Succinyl-CoA:3-ketoacid coenzyme A transferase 2, mitochondrial (OXCT2), Homo sapiens [Q9BYC2]

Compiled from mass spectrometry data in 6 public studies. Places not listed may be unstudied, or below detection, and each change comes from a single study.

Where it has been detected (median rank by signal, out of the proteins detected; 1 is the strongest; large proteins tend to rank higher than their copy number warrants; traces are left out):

- sperm; #620 of 5000 (3 studies, 230 to 5100)
- blood platelets; #2800 of 4100 (1 study)
- hippocampal graft (Homo sapiens with Mus musculus); #4100 of 7600 (1 study)

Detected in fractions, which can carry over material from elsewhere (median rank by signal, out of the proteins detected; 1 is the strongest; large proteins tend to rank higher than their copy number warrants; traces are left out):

- angular gyrus, sarkosyl-insoluble fraction; #1800 of 7500 (1 study)